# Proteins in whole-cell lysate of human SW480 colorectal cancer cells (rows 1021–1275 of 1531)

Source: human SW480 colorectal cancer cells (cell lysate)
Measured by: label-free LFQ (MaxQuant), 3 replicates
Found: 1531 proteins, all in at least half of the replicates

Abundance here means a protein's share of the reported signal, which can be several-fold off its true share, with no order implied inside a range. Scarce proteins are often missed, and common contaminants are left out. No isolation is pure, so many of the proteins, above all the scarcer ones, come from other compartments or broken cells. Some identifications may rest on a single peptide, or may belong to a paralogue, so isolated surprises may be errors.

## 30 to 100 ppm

| gene | description | usual location |
| --- | --- | --- |
| AASDHPPT | L-aminoadipate-semialdehyde dehydrogenase-phosphopantetheinyl transferase | cytoplasm and cytosol |
| ABCF1 | ATP-binding cassette sub-family F member 1 | cytoplasm and nucleus |
| ACAA2 | 3-ketoacyl-CoA thiolase, mitochondrial | mitochondrion |
| ACSL4 | Long-chain-fatty-acid--CoA ligase 4 | mitochondrion and peroxisome |
| ADSS2 | Adenylosuccinate synthetase isozyme 2 | cytoplasm and mitochondrion |
| AK4 | Adenylate kinase 4, mitochondrial | mitochondrion |
| AKR1C3 | Aldo-keto reductase family 1 member C3 (Aldo-keto reductase family 1, member C3 (3-alpha hydroxysteroid dehydrogenase, type II), isoform CRA_a) |  |
| ALDH1B1 | Aldehyde dehydrogenase X, mitochondrial | mitochondrion |
| ANXA1 | Annexin A1 | nucleus and cytoplasm |
| AP1B1 | AP-1 complex subunit beta-1 | Golgi and cytoplasmic vesicle |
| AP1M1 | AP-1 complex subunit mu-1 | Golgi and cytoplasmic vesicle |
| AP2A2 | AP-2 complex subunit alpha-2 | cell membrane and membrane |
| AP2M1 | AP-2 complex subunit mu |  |
| ARFGAP2 | ADP-ribosylation factor GTPase-activating protein 2 |  |
| ARHGAP1 | Rho GTPase-activating protein 1 | cytoplasm |
| ARHGAP18 | Rho GTPase-activating protein 18 | cytoplasm |
| ARL1 | ADP-ribosylation factor-like protein 1 |  |
| ATXN2L | Ataxin-2-like protein | membrane and cytoplasm |
| BAG2 | BAG family molecular chaperone regulator 2 |  |
| BAZ1B | Tyrosine-protein kinase BAZ1B | nucleus |
| BID | BH3-interacting domain death agonist | cytoplasm and mitochondrion |
| BLVRB | Flavin reductase (NADPH) | cytoplasm |
| C11orf58 | Chromosome 11 open reading frame 58 |  |
| C7orf50 | Cholesin |  |
| CAB39 | Calcium-binding protein 39 | cytoplasm |
| CAMK2D | Calcium/calmodulin-dependent protein kinase (CaM kinase) II delta, isoform CRA_e (Calcium/calmodulin-dependent protein kinase type II subunit delta) |  |
| CAPG | Macrophage-capping protein | nucleus and cytoplasm |
| CAVIN1 | Caveolae-associated protein 1 | membrane and caveola |
| CBFB | Core-binding factor subunit beta | nucleus |
| CCAR1 | Cell division cycle and apoptosis regulator protein 1 | cytoplasm and perinuclear region |
| CD59 | CD59 glycoprotein |  |
| CDC5L | Cell division cycle 5-like protein | nucleus and cytoplasm |
| CFDP1 | Craniofacial development protein 1 | chromosome and centromere |
| CHCHD3 | MICOS complex subunit |  |
| CHMP2A | Charged multivesicular body protein 2a | late endosome membrane and nucleus |
| CIAPIN1 | Fe-S cluster assembly protein DRE2 |  |
| CKB | Creatine kinase B-type | cytoplasm and cytosol |
| CLTA | Clathrin light chain A | cytoplasmic vesicle membrane and membrane |
| CMPK1 | UMP-CMP kinase | nucleus and cytoplasm |
| COASY | Bifunctional coenzyme A synthase | cytoplasm and mitochondrion |
| COPS4 | COP9 constitutive photomorphogenic-like protein subunit 4 isoform 2 (COP9 signalosome complex subunit 4) |  |
| COPS5 | COP9 signalosome complex subunit 5 | cytoplasm and cytosol |
| COPS6 | COP9 signalosome complex subunit 6 |  |
| COPS8 | COP9 signalosome complex subunit 8 |  |
| CRKL | Crk-like protein |  |
| CRYZ | Quinone oxidoreductase | cytoplasm |
| CSNK2A2 | Casein kinase II subunit alpha' | nucleus and cytoplasm |
| CSTF1 | Cleavage stimulation factor subunit 1 | nucleus |
| CTBP2 | C-terminal-binding protein 2 |  |
| CUL1 | Cullin-1 |  |
| CYFIP1 | Cytoplasmic FMR1-interacting protein 1 | cytoplasm and perinuclear region |
| DAZAP1 | DAZ-associated protein 1 |  |
| DBI | Acyl-CoA-binding protein (Diazepam binding inhibitor, splice form 1A(2)) |  |
| DCTPP1 | dCTP pyrophosphatase 1 | mitochondrion and nucleus |
| DDAH2 | Putative hydrolase DDAH2 | cytoplasm and mitochondrion |
| DDX27 | Probable ATP-dependent RNA helicase DDX27 | nucleus and nucleolus |
| DDX39A | ATP-dependent RNA helicase DDX39A | nucleus and cytoplasm |
| DDX47 | Probable ATP-dependent RNA helicase DDX47 | nucleus and nucleolus |
| DDX50 | ATP-dependent RNA helicase DDX50 | nucleus and nucleolus |
| DENR | Density-regulated protein | cytoplasm |
| DHX30 | Putative ATP-dependent RNA helicase DHX30 |  |
| DIABLO | Diablo IAP-binding mitochondrial protein | mitochondrion and cytoplasm |
| DIAPH1 | Protein diaphanous homolog 1 |  |
| DIS3 | Exosome complex exonuclease RRP44 | cytoplasm and nucleus |
| DLG1 | Disks large homolog 1 | cell membrane and basolateral cell membrane |
| DNAJC8 | DnaJ homolog subfamily C member 8 | nucleus |
| DNPH1 | 2'-deoxynucleoside 5'-phosphate N-hydrolase 1 |  |
| DPM1 | Dolichol-phosphate mannosyltransferase subunit 1 (Dolichyl-phosphate mannosyltransferase polypeptide 1 catalytic subunit isoform 2) |  |
| DTYMK | Thymidylate kinase |  |
| DYNC1I2 | Cytoplasmic dynein 1 intermediate chain 2 | cytoplasm and cytoskeleton |
| EBP | 3-beta-hydroxysteroid-Delta(8),Delta(7)-isomerase | endoplasmic reticulum and nucleus |
| ECI1 | Enoyl-CoA delta isomerase 1, mitochondrial | mitochondrion |
| EEF1E1 | Eukaryotic translation elongation factor 1 epsilon-1 | cytoplasm and cytosol |
| EIF1 | Eukaryotic translation initiation factor 1 |  |
| EIF2A | Eukaryotic translation initiation factor 2A |  |
| EIF2B1 | Translation initiation factor eIF2B subunit alpha | cytoplasm and cytosol |
| EIF4A2 | Eukaryotic initiation factor 4A-II |  |
| EIF4E | Eukaryotic translation initiation factor 4E | cytoplasm and p-body |
| EMG1 | Ribosomal RNA small subunit methyltransferase NEP1 | nucleus and nucleolus |
| FIS1 | Mitochondrial fission 1 protein | mitochondrion and peroxisome |
| FKBP11 | Peptidylprolyl isomerase (EC 5.2.1.8) |  |
| FLII | Protein flightless-1 homolog | nucleus and cytoplasm |
| FLOT1 | Flotillin-1 | cell membrane and endosome |
| FTSJ3 | pre-rRNA 2'-O-ribose RNA methyltransferase FTSJ3 | nucleus and nucleolus |
| FXR1 | Fragile X mental retardation syndrome-related protein 1 (cDNA FLJ58644, highly similar to Fragile X mental retardation syndrome-related protein 1) |  |
| GAR1 | H/ACA ribonucleoprotein complex subunit 1 | nucleus and nucleolus |
| GET3 | ATPase GET3 | cytoplasm and endoplasmic reticulum |
| GFM1 | Elongation factor G, mitochondrial | mitochondrion |
| GGCT | Gamma-glutamylcyclotransferase |  |
| GGH | Gamma-glutamyl hydrolase | secreted and extracellular space |
| GMFB | Glia maturation factor beta |  |
| GNAI3 | Guanine nucleotide-binding protein G(i) subunit alpha-3 | cytoplasm and cell membrane |
| GNPNAT1 | Glucosamine 6-phosphate N-acetyltransferase | Golgi and endosome membrane |
| H1-10 | Histone H1.10 | nucleus and chromosome |
| HADH | Hydroxyacyl-coenzyme A dehydrogenase, mitochondrial |  |
| HARS | histidine--tRNA ligase |  |
| HEATR1 | HEAT repeat-containing protein 1 |  |
| HINT2 | Adenosine 5'-monophosphoramidase HINT2 | mitochondrion |
| HK2 | Hexokinase-2 |  |
| HM13 | Signal peptide peptidase | endoplasmic reticulum and membrane |
| HNRNPH2 | Heterogeneous nuclear ribonucleoprotein H2 | nucleus and nucleoplasm |
| HSPBP1 | Hsp70-binding protein 1 |  |
| ISOC1 | Isochorismatase domain-containing protein 1 |  |
| ITPR2 | Inositol 1,4,5-trisphosphate-gated calcium channel ITPR2 | endoplasmic reticulum and cytoplasmic vesicle |
| KDM1A | Lysine-specific histone demethylase 1A | nucleus and chromosome |
| KPNA4 | Importin subunit alpha-3 | cytoplasm and nucleus |
| LAMP1 | Lysosome-associated membrane glycoprotein 1 | lysosome and endosome membrane |
| LARP1 | La-related protein 1 | cytoplasm and cytoplasmic granule |
| LETM1 | Mitochondrial proton/calcium exchanger protein | mitochondrion |
| LMAN2 | Vesicular integral-membrane protein VIP36 |  |
| LSM2 | U6 snRNA-associated Sm-like protein LSm2 | nucleus |
| LSM3 | U6 snRNA-associated Sm-like protein LSm3 | nucleus |
| LSM4 | U6 snRNA-associated Sm-like protein LSm4 |  |
| M6PR | Cation-dependent mannose-6-phosphate receptor | lysosome |
| MACROH2A2 | Core histone macro-H2A.2 | nucleus and chromosome |
| MAP2K1 | Dual specificity mitogen-activated protein kinase kinase 1 | cytoplasm and cytoskeleton |
| MARCKS | Myristoylated alanine-rich C-kinase substrate | cell membrane and cytoplasm |
| MARCKSL1 | MARCKS-related protein | cytoplasm and cytoskeleton |
| MEMO1 | Protein MEMO1 |  |
| MKI67 | Proliferation marker protein Ki-67 | chromosome and nucleus |
| MRPS22 | 28S ribosomal protein S22, mitochondrial |  |
| MRPS34 | 28S ribosomal protein S34, mitochondrial |  |
| MSI2 | RNA-binding protein Musashi homolog 2 (cDNA FLJ56904, highly similar to RNA-binding protein Musashi homolog 2) |  |
| MYL1 | Myosin light chain 1/3, skeletal muscle isoform |  |
| NAA15 | N-alpha-acetyltransferase 15, NatA auxiliary subunit | cytoplasm and nucleus |
| NCEH1 | Arylacetamide deacetylase-like 1 (Neutral cholesterol ester hydrolase 1) |  |
| NDUFA8 | NADH dehydrogenase [ubiquinone] 1 alpha subcomplex subunit 8 | mitochondrion |
| NDUFB9 | NADH dehydrogenase [ubiquinone] 1 beta subcomplex subunit 9 |  |
| NIFK | MKI67 FHA domain-interacting nucleolar phosphoprotein | nucleus and nucleolus |
| NIP7 | 60S ribosome subunit biogenesis protein NIP7 homolog | nucleus and nucleolus |
| NIPSNAP1 | Protein NipSnap homolog 1 | mitochondrion |
| NMT1 | Glycylpeptide N-tetradecanoyltransferase 1 | cytoplasm and cytosol |
| NOC2L | Nucleolar complex protein 2 homolog | nucleus and nucleoplasm |
| NTMT1 | N-terminal Xaa-Pro-Lys N-methyltransferase 1 | nucleus |
| NUP98 | Nuclear pore complex protein Nup98-Nup96 | nucleus and nuclear pore complex |
| OCIAD2 | OCIA domain-containing protein 2 | endosome and mitochondrion |
| OSBPL8 | Oxysterol-binding protein |  |
| OXSR1 | Serine/threonine-protein kinase OSR1 | cytoplasm |
| PAPOLA | Poly(A) polymerase alpha |  |
| PDHA1 | Pyruvate dehydrogenase E1 component subunit alpha, somatic form, mitochondrial | mitochondrion |
| PDLIM1 | PDZ and LIM domain protein 1 | cytoplasm and cytoskeleton |
| PDLIM7 | PDZ and LIM domain protein 7 | cytoplasm and cytoskeleton |
| PFDN6 | Prefoldin subunit 6 |  |
| PHPT1 | 14 kDa phosphohistidine phosphatase | cytoplasm |
| PHYHIPL | Phytanoyl-CoA hydroxylase-interacting protein-like |  |
| PIN4 | Peptidyl-prolyl cis-trans isomerase NIMA-interacting 4 | nucleus and nucleolus |
| PITPNA | Phosphatidylinositol transfer protein alpha isoform |  |
| PLPBP | Pyridoxal phosphate homeostasis protein |  |
| PLXNB2 | Plexin-B2 | cell membrane |
| PMPCA | Mitochondrial-processing peptidase subunit alpha | mitochondrion |
| PMPCB | Mitochondrial-processing peptidase subunit beta (Peptidase (Mitochondrial processing) beta, isoform CRA_c) |  |
| POLA1 | DNA polymerase (EC 2.7.7.7) |  |
| POLD1 | DNA polymerase (EC 2.7.7.7) |  |
| POLDIP3 | Polymerase delta-interacting protein 3 |  |
| POLE3 | DNA polymerase epsilon subunit 3 | nucleus |
| POLR2B | DNA-directed RNA polymerase subunit beta (EC 2.7.7.6) |  |
| POLR2H | DNA-directed RNA polymerases I, II, and III subunit RPABC3 |  |
| POR | NADPH--cytochrome P450 reductase | endoplasmic reticulum |
| PPAT | Amidophosphoribosyltransferase |  |
| PPFIBP1 | Liprin-beta-1 | cytoplasm and cell cortex |
| PPP1CB | Serine/threonine-protein phosphatase PP1-beta catalytic subunit | cytoplasm and nucleus |
| PPP1R7 | Protein phosphatase 1 regulatory subunit 7 |  |
| PPP2R2A | Serine/threonine-protein phosphatase 2A 55 kDa regulatory subunit B alpha isoform |  |
| PPP3CA | Protein phosphatase 3 catalytic subunit alpha | cytoplasm and cell membrane |
| PPP6C | Serine/threonine-protein phosphatase 6 catalytic subunit | mitochondrion and cytoplasm |
| PRKACA | cAMP-dependent protein kinase catalytic subunit alpha | cytoplasm and cell membrane |
| PSMD5 | 26S proteasome non-ATPase regulatory subunit 5 |  |
| PSMF1 | Proteasome inhibitor PI31 subunit |  |
| PTGES2 | Prostaglandin E synthase 2 | Golgi and cytoplasm |
| PTPA | Serine/threonine-protein phosphatase 2A activator (EC 5.2.1.8) (Phosphotyrosyl phosphatase activator) |  |
| RAB22A | Ras-related protein Rab-22A | endosome membrane and cell membrane |
| RAB8A | Ras-related protein Rab-8A | cell membrane and Golgi |
| RAD21 | Double-strand-break repair protein rad21 homolog | nucleus and chromosome |
| RAE1 | mRNA export factor RAE1 | cytoplasm and nucleus |
| RBM12 | RNA-binding protein 12 | nucleus |
| RFC2 | Replication factor C subunit 2 | nucleus |
| RFC4 | Replication factor C subunit 4 | nucleus |
| RHOG | Rho-related GTP-binding protein RhoG | cell membrane |
| RNPS1 | RNA binding protein S1, serine-rich domain, isoform CRA_c (RNA-binding protein with serine-rich domain 1) |  |
| RO60 | RNA-binding protein RO60 | cytoplasm |
| RPS6KA3 | Ribosomal protein S6 kinase alpha-3 | nucleus and cytoplasm |
| RRM2 | Ribonucleoside-diphosphate reductase subunit M2 | cytoplasm and nucleus |
| RRP12 | RRP12-like protein | nucleus and nucleolus |
| RRP1B | Ribosomal RNA processing protein 1 homolog B | nucleus and nucleolus |
| S100A13 | Protein S100-A13 | cytoplasm and secreted |
| SCFD1 | Sec1 family domain-containing protein 1 | cytoplasm and endoplasmic reticulum |
| SEC11A | Signal peptidase complex catalytic subunit SEC11 (EC 3.4.21.89) |  |
| SEC13 | Protein SEC13 homolog | cytoplasmic vesicle and copii-coated vesicle membrane |
| SEC22B | Vesicle-trafficking protein SEC22b | endoplasmic reticulum and Golgi |
| SF3B6 | Splicing factor 3B subunit 6 | nucleus |
| SGTA | Small glutamine-rich tetratricopeptide repeat-containing protein alpha | cytoplasm and nucleus |
| SH3BGRL3 | SH3 domain-binding glutamic acid-rich-like protein 3 | cytoplasm and cytosol |
| SLIRP | SRA stem-loop-interacting RNA-binding protein, mitochondrial |  |
| SMC3 | Structural maintenance of chromosomes protein 3 | nucleus and chromosome |
| SMC4 | Structural maintenance of chromosomes protein |  |
| SMN2 | Survival motor neuron protein (cDNA FLJ60754, moderately similar to Survival motor neuron protein) |  |
| SMNDC1 | Survival of motor neuron-related-splicing factor 30 | nucleus and cajal body |
| SMU1 | WD40 repeat-containing protein SMU1 | cytoplasm and nucleus |
| SNRNP40 | U5 small nuclear ribonucleoprotein 40 kDa protein | nucleus |
| SNX3 | Sorting nexin-3 | early endosome and cytoplasmic vesicle |
| SPCS2 | Signal peptidase complex subunit 2 |  |
| SPTLC1 | Serine palmitoyltransferase 1 | endoplasmic reticulum |
| SRP9 | Signal recognition particle 9 kDa protein | cytoplasm |
| SRRM1 | Serine/arginine repetitive matrix protein 1 |  |
| SRRM2 | Serine/arginine repetitive matrix protein 2 | nucleus |
| SRSF11 | Serine/arginine-rich-splicing factor 11 |  |
| STAT1 | Signal transducer and activator of transcription 1-alpha/beta | cytoplasm and nucleus |
| STAU1 | Double-stranded RNA-binding protein Staufen homolog 1 | cytoplasm and rough endoplasmic reticulum |
| STK24 | Serine/threonine-protein kinase 24 (cDNA FLJ61159, highly similar to Serine/threonine-protein kinase 24 (EC 2.7.11.1)) |  |
| STT3B | Dolichyl-diphosphooligosaccharide--protein glycosyltransferase subunit STT3B | endoplasmic reticulum |
| SUCLA2 | Succinate--CoA ligase [ADP-forming] subunit beta, mitochondrial | mitochondrion |
| SUCLG1 | Succinate--CoA ligase [ADP/GDP-forming] subunit alpha, mitochondrial | mitochondrion |
| SURF4 | Surfeit 4 (Surfeit locus protein 4) |  |
| SYNE1 | Nesprin-1 |  |
| TAOK2 | Serine/threonine-protein kinase TAO2 | cytoplasmic vesicle membrane and cytoplasm |
| TAX1BP3 | Tax1-binding protein 3 | cytoplasm and nucleus |
| TBCB | Tubulin-folding cofactor B | cytoplasm and cytoskeleton |
| TBL3 | Transducin beta-like protein 3 |  |
| THOC2 | THO complex subunit 2 | nucleus and cytoplasm |
| THYN1 | Thymocyte nuclear protein 1 | nucleus |
| TIMM50 | Mitochondrial import inner membrane translocase subunit TIM50 | mitochondrion and nucleus |
| TJP1 | Tight junction protein ZO-1 |  |
| TJP2 | Tight junction protein 2 | cell junction and adherens junction |
| TK1 | Thymidine kinase (EC 2.7.1.21) |  |
| TMED9 | Transmembrane emp24 domain-containing protein 9 | endoplasmic reticulum and Golgi |
| TMEM43 | Transmembrane protein 43 | endoplasmic reticulum and nucleus |
| TP53 | Cellular tumor antigen p53 | cytoplasm and nucleus |
| TPD52 | Tumor protein D52 |  |
| TRIM25 | E3 ubiquitin/ISG15 ligase TRIM25 | cytoplasm and stress granule |
| TSR1 | Pre-rRNA-processing protein TSR1 homolog | nucleus and nucleolus |
| TST | Thiosulfate sulfurtransferase | mitochondrion |
| TTN | Titin | cytoplasm and nucleus |
| TUBB6 | Tubulin beta-6 chain | cytoplasm and cytoskeleton |
| TWF1 | Twinfilin-1 | cytoplasm and cytoskeleton |
| TXNL1 | Thioredoxin-like protein 1 | cytoplasm and nucleus |
| UBE2V2 | Ubiquitin-conjugating enzyme E2 variant 2 |  |
| UBQLN1 | Ubiquilin-1 | cytoplasm and nucleus |
| UHRF1 | E3 ubiquitin-protein ligase UHRF1 (Ubiquitin-like, containing PHD and RING finger domains, 1, isoform CRA_b) |  |
| USO1 | General vesicular transport factor p115 | cytoplasm and cytosol |
| USP10 | Ubiquitin carboxyl-terminal hydrolase 10 | cytoplasm and nucleus |
| USP39 | Ubiquitin carboxyl-terminal hydrolase 39 | nucleus |
| USP9X | Ubiquitin carboxyl-terminal hydrolase 9X | cytoplasm and cytosol |
| VAC14 | Protein VAC14 homolog | endosome membrane and microsome membrane |
| VAMP2 | Vesicle-associated membrane protein 2 |  |
| VAT1 | Synaptic vesicle membrane protein VAT-1 homolog | cytoplasm and mitochondrion |
| VPS26A | Vacuolar protein sorting-associated protein 26A | cytoplasm and endosome membrane |
| VSNL1 | Visinin-like protein 1 |  |
| VTA1 | Vacuolar protein sorting-associated protein VTA1 homolog | cytoplasm and endosome membrane |
| WBP11 | WW domain-binding protein 11 | nucleus and cytoplasm |
| WDR12 | Ribosome biogenesis protein WDR12 | nucleus and nucleolus |
| WDR61 | WD repeat-containing protein 61 |  |
| WDR77 | Methylosome protein WDR77 | nucleus and cytoplasm |
| WFS1 | Wolframin | endoplasmic reticulum and cytoplasmic vesicle |
| XPO5 | Exportin-5 | nucleus and cytoplasm |
| ZC3HAV1 | Zinc finger CCCH-type antiviral protein 1 | cytoplasm and nucleus |